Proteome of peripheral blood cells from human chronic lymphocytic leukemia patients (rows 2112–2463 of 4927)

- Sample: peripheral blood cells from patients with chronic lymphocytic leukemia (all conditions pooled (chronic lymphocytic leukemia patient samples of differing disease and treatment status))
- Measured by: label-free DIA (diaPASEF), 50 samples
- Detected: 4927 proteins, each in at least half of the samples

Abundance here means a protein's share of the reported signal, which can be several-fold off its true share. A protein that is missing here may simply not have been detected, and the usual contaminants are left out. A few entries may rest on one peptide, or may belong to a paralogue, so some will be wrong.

Rank	Gene	Share (ppm)	Seen in
2112	NSMCE4A	67	50/50
2113	STAU2	67	43/50
2114	TMED8	67	50/50
2115	GSTT1	67	45/50
2116	CHAMP1	67	50/50
2117	RBM4	67	50/50
2118	LIMD2	67	50/50
2119	TRMT10C	66	50/50
2120	SCRN2	66	50/50
2121	ARF5	66	50/50
2122	NUP188	66	50/50
2123	IFI35	66	50/50
2124	METAP1	66	50/50
2125	ACBD3	66	50/50
2126	GARS1	66	50/50
2127	MRPL48	66	50/50
2128	OGA	66	50/50
2129	NOMO3/NOMO2	66	50/50
2130	BZW1	66	50/50
2131	MYO18A	66	50/50
2132	DNAJC11	66	50/50
2133	RBM42	66	50/50
2134	REEP5	66	50/50
2135	XRN1	66	50/50
2136	ALDH4A1	65	50/50
2137	FCGR2B	65	41/50
2138	JPT1	65	50/50
2139	COPS3	65	50/50
2140	GHITM	65	35/50
2141	SCAF11	65	50/50
2142	MAVS	65	50/50
2143	RMDN3	65	50/50
2144	ZNF512	65	50/50
2145	PTPN7	65	49/50
2146	METAP2	65	49/50
2147	ARHGAP27	65	50/50
2148	DBR1	65	50/50
2149	EMC1	65	50/50
2150	HM13	65	50/50
2151	NELFB	65	50/50
2152	ZHX2	65	50/50
2153	RSU1	65	50/50
2154	RPRD2	64	50/50
2155	RNASET2	64	50/50
2156	LCLAT1	64	50/50
2157	NUP85	64	50/50
2158	CTSG	64	50/50
2159	WDR43	64	50/50
2160	NUP54	64	50/50
2161	NUP160	64	50/50
2162	CARMIL2	64	50/50
2163	MCM7	64	50/50
2164	LRRFIP1	64	50/50
2165	AQR	64	50/50
2166	GCFC2	64	50/50
2167	MRPL40	64	49/50
2168	PITRM1	64	50/50
2169	EBNA1BP2	64	50/50
2170	SLC25A46	64	50/50
2171	COPS7B	64	50/50
2172	CPPED1	64	50/50
2173	ZNF326	64	50/50
2174	ISCU	64	50/50
2175	VPS33A	63	50/50
2176	NCK1	63	50/50
2177	DNMBP	63	50/50
2178	HSD17B11	63	50/50
2179	DLGAP4	63	50/50
2180	EIF1AY	63	32/50
2181	PRCP	63	50/50
2182	PAPOLA	63	50/50
2183	RABEP2	63	50/50
2184	SIRT5	63	50/50
2185	MRPL15	63	50/50
2186	PPHLN1	63	48/50
2187	GPALPP1	63	50/50
2188	MRPL24	63	50/50
2189	MPC2	63	50/50
2190	RABL3	63	48/50
2191	PUDP	63	47/50
2192	TTLL12	63	50/50
2193	PLEKHO1	63	50/50
2194	ARL6IP4	63	50/50
2195	STIM1	63	50/50
2196	BSG	63	50/50
2197	EVI2B	63	50/50
2198	WBP2	63	50/50
2199	ILK	63	50/50
2200	POLR2E	63	50/50
2201	EBP	62	50/50
2202	FBP1	62	50/50
2203	FLI1	62	50/50
2204	PCCB	62	50/50
2205	SUPT6H	62	50/50
2206	UBL5	62	49/50
2207	TXNL1	62	50/50
2208	BLOC1S1	62	50/50
2209	UCHL3	62	50/50
2210	CCDC22	62	50/50
2211	NUDT16	62	50/50
2212	CHMP2B	62	49/50
2213	REL	62	50/50
2214	SMARCA4	62	50/50
2215	RFX5	62	50/50
2216	ADPGK	62	50/50
2217	DAPP1	62	50/50
2218	TIPRL	62	50/50
2219	XRCC1	62	50/50
2220	OARD1	62	50/50
2221	LAMTOR2	62	50/50
2222	PTK2B	61	50/50
2223	PGRMC1	61	50/50
2224	ALG5	61	50/50
2225	AK1	61	47/50
2226	RBM5	61	50/50
2227	ATP1B3	61	50/50
2228	MRPL46	61	50/50
2229	FGR	61	50/50
2230	VPS25	61	48/50
2231	GMPPA	61	50/50
2232	PRRC2C	61	50/50
2233	NUDCD1	61	50/50
2234	ARL1	61	48/50
2235	BRCC3	61	50/50
2236	OSBPL8	61	50/50
2237	LNPK	61	50/50
2238	LARP1	61	50/50
2239	CHKB	61	50/50
2240	SLC25A20	61	50/50
2241	VAMP8	61	50/50
2242	TCEAL3	61	46/50
2243	RPIA	61	50/50
2244	PPIL4	61	50/50
2245	PTER	61	50/50
2246	NMI	61	50/50
2247	RRP12	61	50/50
2248	UBASH3B	60	49/50
2249	VIRMA	60	50/50
2250	UBQLN4	60	50/50
2251	PPP4C	60	50/50
2252	YTHDF2	60	50/50
2253	CIAPIN1	60	50/50
2254	MT-ND5	60	50/50
2255	HNRNPLL	60	50/50
2256	ATPSCKMT	60	49/50
2257	HLA-DQB1	60	50/50
2258	BOP1	60	50/50
2259	LIMS1	60	50/50
2260	CSNK1A1	60	50/50
2261	GATD1	60	50/50
2262	MIER1	60	50/50
2263	PDK3	60	50/50
2264	YTHDC1	60	50/50
2265	NUP62	60	50/50
2266	COA4	60	50/50
2267	REPS1	60	48/50
2268	UBXN4	60	50/50
2269	GOLGA3	60	50/50
2270	ARRB2	60	50/50
2271	GATM	60	50/50
2272	FUNDC2	59	50/50
2273	LEMD2	59	50/50
2274	IMP4	59	49/50
2275	ENY2	59	49/50
2276	FCF1	59	50/50
2277	ARHGAP24	59	50/50
2278	AP2M1	59	50/50
2279	TFIP11	59	50/50
2280	EXOSC8	59	50/50
2281	RAB5B	59	45/50
2282	GOLPH3	59	50/50
2283	ZCCHC10	59	49/50
2284	RNF126	59	50/50
2285	RPL7L1	59	50/50
2286	PWP2	59	50/50
2287	RUNX3	59	49/50
2288	RBMXL1	59	50/50
2289	CCDC9	59	50/50
2290	CTSC	59	50/50
2291	FTSJ3	59	50/50
2292	CBLL1	59	50/50
2293	PDP1	59	50/50
2294	IMPDH1	59	50/50
2295	STAT2	59	50/50
2296	MMUT	59	50/50
2297	STUB1	59	50/50
2298	VPS18	59	50/50
2299	FKBP5	59	50/50
2300	PCCA	59	50/50
2301	RAP1GDS1	59	50/50
2302	ALDH3A2	59	50/50
2303	ITSN2	59	50/50
2304	EEA1	58	50/50
2305	SBDS	58	50/50
2306	PCNA	58	50/50
2307	RRM2B	58	50/50
2308	CWF19L1	58	50/50
2309	PRKRA	58	50/50
2310	POLR2I	58	50/50
2311	MRPS23	58	49/50
2312	STAT5A	58	50/50
2313	MRPL43	58	50/50
2314	ACAP1	58	50/50
2315	NELFCD	58	50/50
2316	EIF1	58	49/50
2317	PITPNA	58	50/50
2318	POU2F1	58	50/50
2319	UBE2G1	58	50/50
2320	QKI	58	50/50
2321	DNAJC19	58	49/50
2322	SGPL1	58	50/50
2323	TLE5	58	50/50
2324	TSC22D4	58	50/50
2325	ROMO1	58	50/50
2326	GNPDA2	58	50/50
2327	CTCF	58	50/50
2328	TIGAR	58	50/50
2329	KDM2A	58	50/50
2330	SLC30A9	58	49/50
2331	MRPL27	58	48/50
2332	RAMAC	57	50/50
2333	WDR12	57	50/50
2334	GFM1	57	50/50
2335	TMLHE	57	50/50
2336	UPF2	57	50/50
2337	DPP9	57	50/50
2338	RBM12B	57	50/50
2339	PABPC4	57	50/50
2340	MT-CYB	57	45/50
2341	WASH3P/WASH2P	57	50/50
2342	KPNA3	57	50/50
2343	COQ8A	57	50/50
2344	HSP90AB3P	57	36/50
2345	CTPS1	57	50/50
2346	NFATC2IP	57	50/50
2347	ABAT	57	50/50
2348	ZC3H11A	57	50/50
2349	UTP18	57	50/50
2350	LMAN1	57	50/50
2351	FOXK1	57	50/50
2352	FAHD1	57	50/50
2353	CISD2	56	50/50
2354	DOCK11	56	50/50
2355	PPP2R5C	56	50/50
2356	TAF12	56	50/50
2357	C9orf78	56	50/50
2358	UTP4	56	50/50
2359	SCAF4	56	50/50
2360	RAB3GAP1	56	50/50
2361	TUBAL3	56	50/50
2362	CPSF3	56	50/50
2363	MAP2	56	48/50
2364	PSME3	56	50/50
2365	GPKOW	56	50/50
2366	RASGRP2	56	50/50
2367	TARS2	56	50/50
2368	ENPP4	56	50/50
2369	RRAGA	56	50/50
2370	PRKAR1B	56	39/50
2371	NUP153	56	50/50
2372	PPP1R9B	56	50/50
2373	CPOX	56	50/50
2374	H1-1	56	45/50
2375	LRRC40	56	50/50
2376	NOL9	56	50/50
2377	USP8	56	50/50
2378	MYH11	55	42/50
2379	GYS1	55	50/50
2380	RTN4IP1	55	50/50
2381	ARL2	55	50/50
2382	UBE2Z	55	50/50
2383	IPO7	55	50/50
2384	NAMPT	55	50/50
2385	HDHD5	55	50/50
2386	CMC4	55	49/50
2387	UNC45A	55	49/50
2388	TOM1	55	50/50
2389	HPF1	55	50/50
2390	BIN2	55	50/50
2391	WDR36	55	50/50
2392	RSRC2	55	50/50
2393	RNASEH2C	55	50/50
2394	CRNKL1	55	50/50
2395	TLN2	55	38/50
2396	IRF3	55	50/50
2397	SYTL1	55	50/50
2398	MAGED2	55	50/50
2399	PHRF1	55	50/50
2400	KCNAB2	55	50/50
2401	PIGT	55	49/50
2402	AGPAT1	55	48/50
2403	PPOX	55	50/50
2404	MBD2	55	50/50
2405	EXOSC7	55	50/50
2406	HIP1R	55	48/50
2407	OSBP	55	50/50
2408	CASP8	55	50/50
2409	RAB8A	55	50/50
2410	DIDO1	55	50/50
2411	NDUFC2	55	50/50
2412	PSMG1	55	49/50
2413	PCYOX1	55	50/50
2414	ABCB10	55	50/50
2415	DNAJC13	55	50/50
2416	GLB1	55	50/50
2417	PPWD1	55	50/50
2418	PGP	55	49/50
2419	SPI1	54	49/50
2420	PPTC7	54	50/50
2421	EIF2B5	54	50/50
2422	RBBP9	54	49/50
2423	CYTH1	54	50/50
2424	ATP6V1E1	54	50/50
2425	WDR74	54	50/50
2426	PPP6R1	54	50/50
2427	LIG3	54	50/50
2428	NSDHL	54	50/50
2429	GNS	54	50/50
2430	COQ5	54	50/50
2431	RBM7	54	48/50
2432	USF1	54	50/50
2433	TSSC4	54	50/50
2434	RING1	54	50/50
2435	SCIMP	54	50/50
2436	PNPT1	54	50/50
2437	YY1	54	50/50
2438	NRM	54	48/50
2439	MED25	54	46/50
2440	KCNIP1	54	49/50
2441	CD46	54	49/50
2442	CETN2	54	48/50
2443	AKAP8	54	50/50
2444	PRKAB1	54	46/50
2445	LAS1L	54	50/50
2446	PMVK	54	50/50
2447	TNIK	54	50/50
2448	PPAT	54	50/50
2449	PTCD3	54	50/50
2450	MCEE	54	50/50
2451	NOC2L	54	50/50
2452	BMI1	54	50/50
2453	EMC2	54	50/50
2454	CTPS2	53	50/50
2455	PES1	53	50/50
2456	PLEKHO2	53	50/50
2457	NIPBL	53	50/50
2458	ERGIC1	53	50/50
2459	FMC1	53	50/50
2460	UNC13D	53	50/50
2461	FDX2	53	45/50
2462	KTN1	53	50/50
2463	RRAS2	53	50/50